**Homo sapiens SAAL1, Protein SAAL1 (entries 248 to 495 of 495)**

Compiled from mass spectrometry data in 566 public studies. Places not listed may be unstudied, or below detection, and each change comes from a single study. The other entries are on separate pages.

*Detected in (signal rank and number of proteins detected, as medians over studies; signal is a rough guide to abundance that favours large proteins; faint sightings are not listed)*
* KM12SM cells: #3700 of 6700 (1 study)
* A673 cells: #3700 of 6300 (1 study)
* KCNR cells: #4300 of 8700 (1 study)
* LNCaP cells: #3700 of 6400 (4 studies, 2700 to 4000)
* cultured cancer cells: #4200 of 8300 (1 study)
* SaOS-2 cells: #3900 of 7000 (1 study)
* TT cells: #4200 of 8100 (1 study)
* ME-1 cells: #3500 of 5800 (1 study)
* HFFF-TERT fibroblasts (Homo sapiens with human cytomegalovirus): #3500 of 5800 (1 study)
* RPE-1 cells: #3200 of 4600 (1 study)
* LS180 cells: #4900 of 11000 (1 study)
* liver endothelial cells: #4300 of 8400 (1 study)
* LNCaP AI cells: #3900 of 6700 (1 study)
* RCC4 cells: #3700 of 6300 (1 study)
* HFFF2 cells: #3900 of 6700 (1 study)
* SK-OV-3 cells: #3300 of 4900 (1 study)
* VCaP cells: #3800 of 6300 (2 studies, 3700 to 3800)
* stem cell-derived islets: #3200 of 4700 (1 study)
* SNU-423 cells: #3900 of 6600 (1 study)
* ovarian tumor: #4500 of 8900 (1 study)
* medulloblastoma: #4200 of 7700 (2 studies, 4100 to 4300)
* iPSC-derived cardiomyocytes: #4500 of 8600 (2 studies, 3600 to 5300)
* hESC-derived organoids: #4100 of 7200 (1 study)
* TEX cells: #4000 of 6800 (1 study)
* BT-549 cells: #3300 of 4800 (1 study)
* peripheral blood mononuclear cells: #3800 of 6300 (2 studies, 3700 to 4000)
* BE(2)-C cells: #4200 of 7400 (1 study)
* dermal microvascular endothelial cells: #3900 of 6500 (1 study)
* CD4+ CAR-T cells: #3500 of 5100 (1 study)
* iPSC-derived neural cells: #4500 of 8300 (1 study)
* Calu-3 cells: #4300 of 7400 (2 studies, 3300 to 5200)
* fibroblasts: #4300 of 7500 (2 studies, 4000 to 4600)
* 2-cell embryo: #3900 of 6100 (1 study)
* HMy2.C1R cells: #4400 of 7700 (1 study)
* HUVEC-CS cells: #3800 of 5900 (1 study)
* PNT1A cells: #3600 of 5300 (1 study)
* A-498 cells: #4300 of 7400 (1 study)
* peripheral blood leukemia cells: #3800 of 5600 (3 studies, 2900 to 3800)
* NCI-H2030 cells: #3800 of 5600 (2 studies, 3400 to 4200)
* iPSC-derived endothelial cells: #4100 of 6700 (1 study)
* 1321N1 cells: #5300 of 11000 (1 study)
* MDA-MB-468 cells: #4600 of 8200 (2 studies, 3400 to 5700)
* luminal progenitor cells: #3900 of 5800 (1 study)
* Panc 10.05 cells: #3800 of 5500 (1 study)
* U251 cells: #3800 of 5400 (1 study)
* cardiac organoids: #4200 of 6600 (1 study)
* blood outgrowth endothelial cells: #4700 of 8300 (1 study)
* peripheral blood AML blasts: #3800 of 5500 (1 study)
* THP-1 macrophages: #4100 of 6300 (2 studies, 3500 to 4800)
* IMR-90 cells: #4500 of 7500 (1 study)
* TIG-3 cells: #4300 of 6700 (1 study)
* colon organoids: #4600 of 7500 (1 study)
* iPSC-derived microglia: #4300 of 6500 (1 study)
* fibroblasts (Homo sapiens with Human betaherpesvirus 5): #4400 of 6900 (1 study)
* ML-2 cells: #4000 of 5800 (1 study)
* kidney tubular epithelial cells: #5100 of 9200 (1 study)
* KM12 cells: #4400 of 6700 (1 study)
* fibroblasts (Homo sapiens with Murine respirovirus): #4600 of 7300 (1 study)
* endothelial colony forming cells: #4900 of 8300 (1 study)
* differentiated neural progenitor cells: #4100 of 5900 (1 study)
* osteosarcoma cells: #4500 of 7100 (1 study)
* iPSC-derived neurons: #4800 of 8100 (3 studies, 4300 to 5200)
* giant cell tumor of bone cells: #4500 of 7000 (1 study)
* mesangial cells: #4500 of 6800 (1 study)
* iPSC-derived macrophages: #5200 of 9100 (1 study)
* H460 cells: #4400 of 6500 (1 study)
* Huh7 cells (Homo sapiens with SARS coronavirus): #4400 of 6500 (1 study)
* Hep3B2.1-7 cells: #4400 of 6600 (1 study)
* CD34+ hematopoietic stem/progenitor cells: #4600 of 7000 (1 study)
* MCF7 and T47D cells: #4800 of 7400 (1 study)
* umbilical vein endothelial cells: #4500 of 6500 (1 study)
* cerebral organoids: #4600 of 6800 (3 studies, 3600 to 5400)
* trophectoderm-like cells: #5200 of 8600 (1 study)
* Huh7 cells (Homo sapiens with MERS coronavirus): #4700 of 6900 (1 study)
* gastric cancer cell lines: #4900 of 7500 (1 study)
* THP-1 macrophages (Homo sapiens with Vaccinia virus): #4800 of 7200 (1 study)
* head and neck squamous cell carcinoma tumor: #5600 of 9200 (1 study)
* prostate cancer organoids: #4900 of 7100 (1 study)
* induced neurons: #5100 of 7600 (3 studies, 3800 to 6300)
* SW1463 cells: #5500 of 8600 (1 study)
* iPSC-derived dopaminergic neurons: #5800 of 8800 (1 study)
* ARPE-19 cells: #5800 of 8300 (1 study)

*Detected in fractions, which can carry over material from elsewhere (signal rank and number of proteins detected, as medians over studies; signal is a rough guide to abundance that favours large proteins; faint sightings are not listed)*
* naive pluripotent stem cells, chromatin: #1400 of 5600 (1 study)
* HEK293T cells, microsomes: #1700 of 6400 (1 study)
* HEK293F cells, cytoplasm: #1600 of 5700 (1 study)
* fibroblasts, cytosol: #1800 of 6100 (1 study)
* fibroblasts, cytosol (Homo sapiens with Murine respirovirus): #1800 of 5900 (1 study)

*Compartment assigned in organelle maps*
* cytosol (UniProt gives nucleus): U2OS cells, Flp-In 293 cells, HEK293 cells, A549 cells
* cytosol, including cytoskeleton (UniProt gives nucleus): HCC827 cells, NCI-H322 cells, U251 cells
* nucleus: NCI-H1568 cells, NCI-H1975 cells, NCI-H2009 cells

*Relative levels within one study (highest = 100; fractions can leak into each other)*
* HCC1187 cells 100, HCC1569 cells 69, SK-BR-3 cells 69, LCC2 cells 65, down to HCC70 cells 35
* BT-20 cells 100, CAL-51 cells 98, SUM149PT cells 88, T47D cells 72, down to HCC1419 cells 39
* MDA-MB-453 cells 100, MDA-MB-231 cells 97, HCC1599 cells 94, HCC2157 cells 63, down to BT-549 cells 46
* induced pluripotent stem cells 100, embryoid bodies 64, foreskin fibroblasts 39
* RKO cells 100, induced pluripotent stem cells 53, HT-29 cells 25
* embryonic stem cells 100, embryoid bodies 86, foreskin fibroblasts 52
* embryonic stem cells 100, embryoid bodies 67, foreskin fibroblasts 41
* KG-1a cells 100, SKM-1 cells 100, Mono-Mac-6 cells 99, MM6 cells 99, down to ML-2 cells 38
* A3 cells 100, REH cells 71, PEER cells 70, Jurkat cells 67, down to COG-LL-394h cells 18
* SU.86.86 cells 100, COR-L24 cells 80, KYSE-270 cells 76, TT cells 49
* HEK293T cells 100, HCT116 cells 94, U2OS cells 80, RPE1 cells 43
* HLE cells 100, Hep3B cells 98, HLF cells 83, HuH-1 cells 78, down to PLC/PRF/5 cells 24
* BLM cells 100, SK-MEL-147 cells 76, NCI-H1975 cells 65, SK-MEL-2 cells 63, down to MCF7 cells 17
* SW1990 cells 100, MIA PaCa-2 cells 68, PANC-1 cells 65, Panc 10.05 cells 39, down to HPAC cells 12
* NIH:OVCAR-3 cells 100, A2780 cells 86, IGROV1 cells 72, ES-2 cells 71, down to SK-OV-3 cells 40
* fractions of neural stem cells: cytosol 100, whole 91, nucleus 44
* fractions of HEK293T cells: whole 100, microsomes 58, REEP5-positive ER membrane vesicles 50

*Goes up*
* EBV infection (2 days) vs uninfected — primary B cells isolated from human peripheral blood and cultured — 1.4x (n=3)
* EBV infection (4 days) vs uninfected — primary B cells isolated from human peripheral blood and cultured — 2.2x (n=3)
* EBV infection (7 days) vs uninfected — primary B cells isolated from human peripheral blood and cultured — 1.9x (n=3)
* EBV infection (14 days) vs uninfected — primary B cells isolated from human peripheral blood and cultured — 1.4x (n=3)
* SARS-CoV-2 infection (24 h) vs mock — human Calu-3 cells — 1.3x (n=3)
* alpha variant SARS-CoV-2 (7 days) vs not infected — human Calu-3 lung adenocarcinoma cells — 1.4x (n=3)
* FBL knockdown vs scrambled control, 96 h — cultured human cells — 1.4x (n=3)
* MG132 vs DMSO in complete medium — human HEK293T cells — 1.6x (n=4)
* MG132 vs DMSO in cysteine-free medium — human HEK293T cells — 1.6x (n=4)
* HCMV infection (48 h) vs mock, in wild-type cells — human HFF-1 foreskin fibroblasts — quantified only in WT HCMV 48h (n=4)
* iPSC 201B7 vs parental dermal fibroblasts — human induced pluripotent stem cells 201B7 vs human dermal fibroblasts HDF1388 in culture — 3.9x (n=3)
* large cell carcinoma vs adenocarcinoma — early-stage non-small cell lung cancer tumours — 1.5x (n=22)
* large cell neuroendocrine carcinoma vs adenocarcinoma — early-stage non-small cell lung cancer tumours — 2.4x (n=10)
* classical Hodgkin lymphoma cells vs germinal centre B cells — laser-microdissected cells from FFPE lymph node tissue of a patient with composite lymphoma — quantified only in cHL (n=4, technical repeats)
* MDA-MB-231 triple-negative breast cancer cells vs non-tumorigenic MCF-10A cells — human MDA-MB-231 breast cancer cells vs human MCF-10A breast epithelial cells — 5.3x (n=9)
* 5 uM brequinar (7 days) vs DMSO — human PaTu-8902 pancreatic cancer cells — 1.3x (n=3)
* signet ring carcinoma cells vs non-cancerous epithelial cells — laser-microdissected cells from formalin-fixed prostate tissue of a patient with signet ring cell carcinoma — 1.8x (n=3)
* 12 h after enzymatic dissociation vs undissociated monolayer — human induced pluripotent stem cell-derived retinal pigment epithelium monolayers — 1.5x (n=3)
* 48 h after enzymatic dissociation vs undissociated monolayer — human induced pluripotent stem cell-derived retinal pigment epithelium monolayers — 2.3x (n=3)
* MZ1-resistant vs parental — human SUM159 breast cancer cells — 2.1x (n=4)
* TNF plus cycloheximide (24 h) vs before treatment — culture supernatant of human THP-1 cells — 1.6x (n=4)
* olaparib vs DMSO, both ARH3 knockout with 90 min H2O2 — chromatin fraction of human U2OS ARH3 knockout cells — 2.1x (n=4)

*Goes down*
* 6 Gy irradiation (48 h) vs untreated, in PBRM1 knockout cells — human 1BR3-hTERT immortalized fibroblasts — 1.9x (n=2)
* gefitinib (48 h) vs untreated, both with control siRNA — human A431 epidermoid carcinoma cells — 1.4x (n=3)
* PR8 wild-type influenza A virus infection vs mock — human A549 cells — 1.7x (n=6)
* MDM2 knockout vs non-targeting control, both infected with SARS-CoV-2 — human A549 lung adenocarcinoma cells expressing ACE2 and H2B-mRFP, infected with SARS-CoV-2 — 1.8x (n=4)
* bleomycin (60 ug/mL, 72 h) vs DMSO control — human A549 lung adenocarcinoma cells — 2.3x (n=5)
* dexamethasone (1 µM, 48 h) vs untreated — human A549 lung adenocarcinoma cells — 1.6x (n=4)
* cisplatin vs dimethylformamide vehicle — human A549 lung carcinoma cells — 1.6x (n=5)
* PRDX6 knockdown vs control siRNA — human A549 lung carcinoma cells — quantified only in Control (n=3)
* doxycycline-induced EWSR1-FLI1 knockdown vs untreated — human A673 Ewing sarcoma cells with doxycycline-inducible EWSR1-FLI1 shRNA — 1.7x (n=3)
* BT-549 triple-negative breast cancer cells vs non-tumorigenic MCF-10A cells — human BT-549 breast cancer cells vs human MCF-10A breast epithelial cells — 1.6x (n=9)
* doxycycline-induced EWSR1-ERG knockdown vs untreated — human CHLA-25 Ewing sarcoma cells with doxycycline-inducible EWSR1-ERG shRNA — 1.6x (n=3)
* 14 days of differentiation (PBS) vs undifferentiated — human neural stem cells differentiated in culture for 14 days vs human neural stem cells in culture — 1.6x (n=3)
* embryoid bodies vs iPSCs — embryoid bodies differentiated from human hi12 iPSCs vs human hi12 induced pluripotent stem cells — 1.5x (n=3)
* embryoid body differentiation vs undifferentiated stem cells — embryoid bodies differentiated from human HS980 embryonic stem cells vs human HS980 embryonic stem cells — 1.5x (n=3)
* orthochromatic stage vs polychromatophilic stage — FACS-sorted erythroid cells from in vitro differentiation of human CD34+ hematopoietic stem and progenitor cells — 1.6x (n=4)
* doxycycline-induced EWSR1-FLI1 knockdown vs untreated — human EW-22 Ewing sarcoma cells with doxycycline-inducible EWSR1-FLI1 shRNA — 1.6x (n=3)
* YRDC knockdown vs control knockdown, both in high threonine medium — human GSC456 glioblastoma stem cells — 1.3x (n=4)
* gefitinib-resistant HCC827/GR vs parental HCC827 — human HCC827 lung adenocarcinoma cells — 1.7x (n=3)
* CSC-enriched spheroids in serum-free 3D culture vs adherent parental cells in serum-containing medium — human HCT116 colorectal cancer cells — 2.1x (n=3)
* HA-tagged Orf9b expression vs mock, in wild-type cells — human HEK293 cells grown on galactose medium — quantified only in WT mock (n=4)
* narciclasine (24 h) vs DMSO — human HMC3 microglial cells — 2.3x (n=3)
* Torin2 (24 h) vs DMSO — human HMC3 microglial cells — 3.5x (n=3)
* LYN knockout vs wild type — secreted proteins in serum-free conditioned medium of human HS-5 bone marrow stromal cells — quantified only in LYN WT (n=3)
* miR-940 overexpression vs control pre-miR transfection — human HT-1080 fibrosarcoma cells — 1.7x (n=4)
* PHD2 and GSTP1 double knockout vs control — human HT29 colorectal cancer cells — 1.6x (n=3)
* replicative senescent vs proliferative — NP-40-insoluble fraction of human IMR90 lung fibroblasts — 1.9x (n=4)
* replicative senescent vs proliferative, both ATP-supplemented — NP-40-insoluble fraction of human IMR90 lung fibroblasts — 1.8x (n=4)
* replicative senescent vs proliferative — total lysate of human IMR90 lung fibroblasts — 1.8x (n=4)
* Inflachromene (5 days) vs untreated — proliferative early-passage human IMR90 lung fibroblasts — 2.3x (n=3)
* serum starvation (0.01% FBS, 1 day) vs complete medium — proliferative early-passage human IMR90 lung fibroblasts — 2.7x (n=3)
* Ngn2-induced neurons (18 days) vs hiPSCs — human hiPSC-derived Ngn2-induced neurons vs human hiPSCs — 3.4x (n=2)
* day 10 vs day 0 of neuronal differentiation — H9 human embryonic stem cells differentiating into induced neurons by NGN2 induction — 1.3x (n=2)
* day 12 vs day 0 of neuronal differentiation — H9 human embryonic stem cells differentiating into induced neurons by NGN2 induction — 1.6x (n=2)
* day 7 of neuronal induction vs undifferentiated iPSCs — human iPSC-derived cells carrying doxycycline-inducible NGN2, cultured feeder-free — 4.5x (n=3)
* day 14 of neuronal induction vs undifferentiated iPSCs — human iPSC-derived cells carrying doxycycline-inducible NGN2, cultured feeder-free — 4.8x (n=3)
* day 60 vs day 5 of maturation, wild type — human iPSC-derived cardiomyocytes — 6.3x (n=3)
* iPSC-derived endothelial cells (day 21) vs undifferentiated iPSCs — human iPSC-derived endothelial cells vs human induced pluripotent stem cells — 2.2x (n=3)
* day 17 of differentiation vs day 0 — human induced pluripotent stem cells differentiated into keratinocytes in culture — 2.3x (n=5)
* day 7 of neuronal differentiation vs undifferentiated iPSCs — human KOLF2.1J iPSCs differentiated into neurons in culture — 21x (n=5)
* day 10 of neuronal differentiation vs undifferentiated iPSCs — human KOLF2.1J iPSCs differentiated into neurons in culture — quantified only in day 0 (n=5)
* day 14 of neuronal differentiation vs undifferentiated iPSCs — human KOLF2.1J iPSCs differentiated into neurons in culture — quantified only in day 0 (n=5)
* day 21 of neuronal differentiation vs undifferentiated iPSCs — human KOLF2.1J iPSCs differentiated into neurons in culture — quantified only in day 0 (n=5)
* day 28 of neuronal differentiation vs undifferentiated iPSCs — human KOLF2.1J iPSCs differentiated into neurons in culture — quantified only in day 0 (n=5)
* day 5 vs day 3 of doxycycline-induced NGN3 differentiation — human NGN3-inducible iPSC-derived neurons (NGN3m line) differentiated in culture — quantified only in Day 3 (n=3)
* day 4 of differentiation vs day 0 iPSCs — human Ff-I01 iPSCs differentiated into hepatocyte-like cells in 2D culture — 2.3x (n=2)
* day 7 of differentiation vs day 0 iPSCs — human Ff-I01 iPSCs differentiated into hepatocyte-like cells in 2D culture — 3.7x (n=3)
* day 9 of differentiation vs day 0 iPSCs — human Ff-I01 iPSCs differentiated into hepatocyte-like cells in 2D culture — 4.5x (n=3)
* day 11 of differentiation vs day 0 iPSCs — human Ff-I01 iPSCs differentiated into hepatocyte-like cells in 2D culture — 6.5x (n=3); this study has 3 more such comparisons
* PMA vs untreated, in SNORD98-inactivated cells — human K562 cells with SNORD98 gene inactivated — 1.6x (n=4)
* differentiation day 1 (24 h) vs proliferating myoblasts (day -1) — immortalized human KM155C25 skeletal muscle satellite cells — 1.4x (n=3)
* differentiation day 2 (48 h) vs proliferating myoblasts (day -1) — immortalized human KM155C25 skeletal muscle satellite cells — 1.6x (n=3)
* differentiation day 3 (72 h) vs proliferating myoblasts (day -1) — immortalized human KM155C25 skeletal muscle satellite cells — 1.8x (n=3)
* differentiation day 4 (96 h) vs proliferating myoblasts (day -1) — immortalized human KM155C25 skeletal muscle satellite cells — 2.1x (n=3)
* 10 nM R1881 vs ethanol vehicle — human LNCaP cells grown in charcoal-stripped serum medium — 2x (n=3)
* day 15 of differentiation vs day 0, wild type — human LUHMES cells differentiated towards neurons in culture — 3.1x (n=3)
* palbociclib (7 days) vs DMSO, in serum-containing medium — human MDA-MB-231 breast cancer cells — 2.4x (n=2)
* palbociclib (7 days) vs DMSO, serum-free medium for the last 24 h — human MDA-MB-231 breast cancer cells — 2x (n=3)
* palbociclib (7 days) vs DMSO — serum-free culture medium of human MDA-MB-231 breast cancer cells — 1.5x (n=3)
* wild-type CXCR4 overexpression vs control — human MDA-MB-231 breast cancer cells — 2.2x (n=3)
* doxycycline-induced EWSR1-FLI1 knockdown vs untreated — human MHH-ES-1 Ewing sarcoma cells with doxycycline-inducible EWSR1-FLI1 shRNA — 1.6x (n=3)
* ALKAL2 with lorlatinib vs ALKAL2 alone, 24 h — human NB1 neuroblastoma cells — 1.3x (n=2)
* doxycycline-induced CDS2 knockout vs DMSO vehicle — human OMM2.5 uveal melanoma cells expressing Cas9 with a doxycycline-inducible CDS2 sgRNA — 1.4x (n=3)
* sotorasib (5 days) vs DMSO — human pancreatic ductal adenocarcinoma cells — 1.6x (n=3)
* day 59 duct-like organoids vs day 13 pancreatic progenitors — pancreatic cells differentiated in vitro from human embryonic stem cell line HUES8 — 1.8x (n=3)
* olaparib plus abiraterone (24 h) vs untreated — patient-derived organoids from metastatic prostate cancer (line B110L) — 1.6x (n=2)
* olaparib plus abiraterone vs olaparib alone (24 h) — patient-derived organoids from metastatic prostate cancer (line B110L) — 1.5x (n=2)
* day 3 vs day 0 of neuronal induction, 2D culture — human ReNcell neural stem cells differentiated into neurons — 1.9x (n=2)
* day 8 vs day 0 of neuronal induction, 2D culture — human ReNcell neural stem cells differentiated into neurons — 3x (n=2)
* day 18 vs day 0 of neuronal induction, 2D culture — human ReNcell neural stem cells differentiated into neurons — 3x (n=2)
* day 3 vs day 0 of neuronal induction, 3D culture — human ReNcell neural stem cells differentiated into neurons — 1.6x (n=2); this study has 2 more such comparisons
* CTCF degradation by IAA (48 h) vs untreated — human SEM B-cell acute lymphoblastic leukemia cells carrying an auxin-inducible degron on CTCF — 1.3x (n=3)
* retinoic acid (7 days) vs vehicle — human SH-SY5Y neuroblastoma cells — quantified only in vehicle 7 d (n=3)
* differentiated vs undifferentiated, wild type — human SH-SY5Y neuroblastoma cells — 2x (n=3)
* retinoic acid in 10% FBS for 6 days vs undifferentiated — human SH-SY5Y neuroblastoma cells — 2.4x (n=3)
* retinoic acid then retinoic acid plus TPA in 10% FBS for 6 days vs undifferentiated — human SH-SY5Y neuroblastoma cells — 1.7x (n=3)
* retinoic acid in 3% FBS for 6 days vs undifferentiated — human SH-SY5Y neuroblastoma cells — 1.6x (n=3)
* retinoic acid then retinoic acid plus TPA in 3% FBS for 6 days vs undifferentiated — human SH-SY5Y neuroblastoma cells — 1.5x (n=3)
* differentiation for 10 days vs undifferentiated, wild type — human SH-SY5Y neuroblastoma cells — 2.3x (n=3)
* VZV infection (30 h) vs uninfected — human SK-N-BE2 neuroblastoma cells — 2.7x (n=4)
* 500 nM decitabine vs untreated — human SKOV3-IP1 ovarian cancer cells — 1.8x (n=3)
* SW620 vs SW480 cells — human SW620 colorectal adenocarcinoma cells vs human SW480 colorectal adenocarcinoma cells — 1.4x (n=3)
* 2% DMSO vs N2B27 medium without DMSO — human naive pluripotent stem cells differentiated in 2D culture toward trophectoderm — 1.5x
* temozolomide for 6 days vs untreated — human U251 glioblastoma cells under continuous temozolomide treatment — 2.7x (n=5)
* TBXT-inhibiting DARPin D4 vs control DARPin E3_5, both with non-targeting sgRNA — human UM-Chor1 chordoma cells expressing Cas9 — 1.5x (n=3)
* reconditioning with whole blood vs decellularized — tissue-engineered human veins — 2.1x (n=15)
* aging vs control — human WI-38 fibroblast cells — 3.4x

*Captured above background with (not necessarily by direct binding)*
* V5-FFAR2 pull-down vs V5-EGFP pull-down, both after IFNα — anti-V5 pull-downs from human A549 cells expressing doxycycline-induced V5-tagged proteins — quantified only in FFAR2 IFN (n=3)
* StcE E447D pull-down vs unenriched lysate — StcE E447D mucin pull-downs from human Capan-2 pancreatic cancer cell lysate vs human Capan-2 pancreatic cancer cell lysate — 34x (n=3)
* wild-type Sec61b pull-down vs control pull-down — Sec61b pull-downs from human HEK293 cells — 190x (n=2)
* wild-type Sec61b pull-down with ER stress-inducing drug vs control pull-down — Sec61b pull-downs from human HEK293 cells — 210x (n=2)
* STIM1-GFP pull-down vs GFP alone — anti-GFP pull-downs from whole cell lysates of human HEK293 cells — quantified only in WCL STIM1-GFP (n=3)
* GFP-NRBP1 pull-down vs wild-type cells (no GFP), untreated — anti-GFP pull-downs from human HEK293 cells — 2.1x (n=5, technical repeats)
* TurboID-NUDT5 vs TurboID-GFP — streptavidin pull-downs from human HEK293 Flp-In cells expressing doxycycline-induced TurboID-NUDT5, grown with adenosine and biotin vs streptavidin pull-downs from human HEK293 Flp-In cells expressing doxycycline-induced TurboID-GFP, grown with adenosine and biotin — 2.2x (n=3)
* MYB ChIP vs IgG ChIP, both DMSO-treated — ChIP pull-downs of crosslinked chromatin from human Jurkat cells — quantified only in DMSO MYB (n=4)
* Flag-UBL3 pull-down vs Flag empty vector — anti-FLAG pull-downs from human MDA-MB-231 cells — quantified only in Flag-UBL3 (n=3)
* Flag-UBL3 pull-down vs Flag-UBL3 C113/114A mutant pull-down — anti-FLAG pull-downs from human MDA-MB-231 cells — quantified only in Flag-UBL3 (n=3)
* 673A-MA probe pull-down vs DMSO no-probe control — streptavidin pull-downs from human cells with doxycycline-induced NRAS Q61R expression after 14 days of senescence induction — 10x (n=4)
* V5-CT45 pull-down vs V5 alone — anti-V5 pull-downs from human OVCAR5 ovarian cancer cells — quantified only in OVCAR5 V5-CT45 (n=3)
* TurboID-TRIM52 pull-down vs TurboID-EGFP pull-down, both with epoxomicin — streptavidin pull-downs of biotinylated proteins from human RKO cells expressing TurboID-TRIM52 vs streptavidin pull-downs of biotinylated proteins from human RKO cells expressing TurboID-EGFP — 6.1x (n=3)

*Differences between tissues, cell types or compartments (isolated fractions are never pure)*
* blood outgrowth endothelial cells vs umbilical vein endothelial cells, both untreated — Homo sapiens — 1.8x lower (n=3)
* cancer-associated fibroblasts vs cancer cell lines — Homo sapiens — 2.8x lower (n=3)
* nucleus vs cytosol, resting cells — Homo sapiens CD4+ T cells — 3.7x lower (n=3)
* membrane/organelle fraction vs cytosol, resting cells — Homo sapiens CD4+ T cells — 1.7x lower (n=3)
* fibroblasts vs iPSCs — Homo sapiens — 2.4x lower (n=3)
* foreskin fibroblasts vs H9 embryonic stem cells — Homo sapiens — 1.9x lower (n=3)
* foreskin fibroblasts vs HS980 embryonic stem cells — Homo sapiens — 2.4x lower (n=3)
* HCT116 vs HCT15 cells, both with BSA vehicle — Homo sapiens — 1.7x higher (n=6)
* microsomes vs cell lysate — human HEK293T cells expressing cleavable epitope-tagged REEP5 — 1.8x lower (n=3)
* microsomes vs cell lysate — human HEK293T cells expressing cleavable epitope-tagged SEC61b — 1.7x lower (n=3)
* HT-29 cells vs iPSCs — Homo sapiens — 2x lower (n=3)
* KURAMOCHI vs NIHOVCAR3 cells — Homo sapiens — 2.3x lower (n=6)
* nucleus vs whole cell input — human neural stem cells — 1.8x lower (n=4)
* nucleus vs cytosol — human neural stem cells — 2.2x lower (n=4)
* hSYN1::dTomato+ neurons vs SOX2::EGFP+ progenitors at day 40 — Homo sapiens — 1.7x lower (n=3)
* hSYN1::dTomato+ neurons vs SOX2::EGFP+ progenitors at day 60 — Homo sapiens — 1.5x lower (n=3)
* hSYN1::dTomato+ neurons vs SOX2::EGFP+ progenitors at day 90 — Homo sapiens — 1.5x lower (n=3)
* hSYN1::dTomato+ neurons vs SOX2::EGFP+ progenitors at day 120 — Homo sapiens — 1.5x lower (n=3)
* RKO cells vs iPSCs — Homo sapiens — 1.9x higher (n=3)